KRT34 (Keratin, type I cuticular Ha4) in Homo sapiens [O76011]

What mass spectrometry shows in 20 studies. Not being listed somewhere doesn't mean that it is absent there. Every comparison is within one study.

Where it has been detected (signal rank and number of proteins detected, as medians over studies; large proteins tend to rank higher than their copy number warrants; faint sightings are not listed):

hair: rank 8 of 340 (2 studies, 4 to 11)
hair shaft: rank 7 of 280 (2 studies, 6 to 8)
skin: rank 690 of 2800 (4 studies, 110 to 2500)
esophagus: rank 550 of 1700 (2 studies, 170 to 940)
sputum: rank 600 of 1800 (1 study)
saliva: rank 530 of 890 (2 studies, 400 to 650)
tonsil: rank 850 of 2200 (1 study)
melanoma: rank 1500 of 6100 (2 studies, 1000 to 2000)
oral squamous cell carcinoma: rank 1300 of 4600 (1 study)
prostate: rank 1200 of 2500 (1 study)
saliva (microbial community with Homo sapiens): rank 950 of 1400 (1 study)

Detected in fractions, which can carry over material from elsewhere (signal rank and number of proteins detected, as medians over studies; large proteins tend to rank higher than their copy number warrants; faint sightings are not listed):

skin, amyloid fibril extract: rank 310 of 1900 (1 study)

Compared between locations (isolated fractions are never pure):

cultured fibroblasts vs cultured keratinocytes, in Homo sapiens: quantified only in keratinocytes (n=5)